== Homo sapiens Butyrophilin subfamily 1 member A1 (BTN1A1) [Q13410] ==

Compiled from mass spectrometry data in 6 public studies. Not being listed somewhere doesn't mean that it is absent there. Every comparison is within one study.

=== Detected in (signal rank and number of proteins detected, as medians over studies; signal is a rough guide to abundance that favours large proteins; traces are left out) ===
• breast milk — rank 14 of 270 (2 studies, 4 to 23)
• feces — rank 69 of 610 (1 study)
• NCI-H660 cells — rank 5900 of 9500 (1 study)

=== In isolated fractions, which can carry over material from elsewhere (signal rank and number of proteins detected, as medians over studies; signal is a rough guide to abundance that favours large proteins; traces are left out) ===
• milk, extracellular vesicles — rank 6 of 140 (1 study)
• breast milk, milk serum — rank 26 of 200 (1 study)